Caenorhabditis elegans Importin N-terminal domain-containing protein (xpo-1)

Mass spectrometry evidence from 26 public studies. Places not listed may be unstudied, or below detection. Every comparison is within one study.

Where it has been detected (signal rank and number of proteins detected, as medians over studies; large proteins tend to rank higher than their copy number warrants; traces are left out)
young adult; rank 710 of 5200 (2 studies, 540 to 880)
embryo; rank 480 of 1900 (1 study)
whole animal; rank 760 of 4300 (5 studies, 260 to 1400)
dauer larva; rank 660 of 3100 (1 study)
larva; rank 810 of 3300 (1 study)
whole worm; rank 600 of 1400 (1 study)
gonad; rank 910 of 2500 (1 study)
whole organism; rank 1300 of 4100 (6 studies, 660 to 1900)
whole body; rank 1400 of 4900 (6 studies, 330 to 2100)
intestine; rank 1300 of 2100 (1 study)
adult worm; rank 1400 of 2100 (1 study)

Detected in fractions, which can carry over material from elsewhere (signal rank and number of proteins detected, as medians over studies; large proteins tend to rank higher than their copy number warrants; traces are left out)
whole-animal lysate, insoluble fraction; rank 470 of 2700 (1 study)
whole animal, insoluble fraction; rank 680 of 3900 (1 study)
whole-animal lysate, soluble fraction; rank 1000 of 4000 (1 study)

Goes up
insoluble protein aggregates from Caenorhabditis elegans | day 6 vs day 0, wild type | 1.6x (n=3)

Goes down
soluble fraction of lysate from non-synchronized hsp-17 deletion Caenorhabditis elegans heated at 37 °C | added Sip1 vs no added chaperone | 1.9x (n=4)
whole adult Caenorhabditis elegans wild-type N2 worms | Pseudomonas aeruginosa PA14 infection vs E. coli OP50 in wild-type worms | 2.3x (n=5)

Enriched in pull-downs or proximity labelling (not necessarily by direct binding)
antiserum co-immunoprecipitations from lysate of mixed-stage Caenorhabditis elegans worms | Sip1 pull-down vs pre-immune serum control, at 20 °C | 2.5x (n=3)
antiserum co-immunoprecipitations from lysate of mixed-stage Caenorhabditis elegans worms | Hsp16.2 pull-down vs pre-immune serum control, at 20 °C | 3.2x (n=3)
antiserum co-immunoprecipitations from lysate of mixed-stage Caenorhabditis elegans worms | Sip1 pull-down vs pre-immune serum control, at 37 °C | 3.7x (n=3)
antiserum co-immunoprecipitations from lysate of mixed-stage Caenorhabditis elegans worms | Hsp16.2 pull-down vs pre-immune serum control, at 37 °C | 4.5x (n=3)

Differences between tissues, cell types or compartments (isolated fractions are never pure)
Caenorhabditis elegans | gonad vs intestine, tissue pooled from five worms | 3.2x higher (n=4)